== Nucleoporin 62 C-terminal like (Nup62cl) in Mus musculus ==

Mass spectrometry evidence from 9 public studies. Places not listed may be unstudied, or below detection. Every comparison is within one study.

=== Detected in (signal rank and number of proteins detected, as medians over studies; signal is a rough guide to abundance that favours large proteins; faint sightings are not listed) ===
- mini-oocytes — #4000 of 6000 (1 study)
- embryonic stem cells — #4300 of 6800 (5 studies, 2600 to 4600)

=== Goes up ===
- mouse embryonic stem cells (E14TG2a) differentiated towards epiblast-like cells | 24 h of epiblast-like cell induction vs untreated | 2× (n=4)
- mouse E14Tg2a embryonic stem cells | 2iL to serum/LIF for 1 day vs 2iL | 1.9× (n=3)

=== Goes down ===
- mouse embryonic stem cells (E14TG2a) differentiated towards epiblast-like cells | 48 h of epiblast-like cell induction vs untreated | 2.3× (n=4)
- mouse E14Tg2a embryonic stem cells | epiblast-like stem cells (72 h) vs 2iL ground state | 1.6× (n=3)
- female 1.8 XX mouse embryonic stem cells | XO vs XX wild type | 3× (n=6)
- mouse embryonic stem cell-derived gastruloids | 48 h vs 0 h | 1.8× (n=3)
- mouse embryonic stem cell-derived gastruloids | 96 h vs 0 h | quantified only in 0 h (n=3)
- mouse embryonic stem cell-derived gastruloids | 120 h vs 0 h | quantified only in 0 h (n=3)

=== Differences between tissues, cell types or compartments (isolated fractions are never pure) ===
- Mus musculus | cranial vs spinal motor neurons, both untreated at 0 h | 2.5× lower (n=2)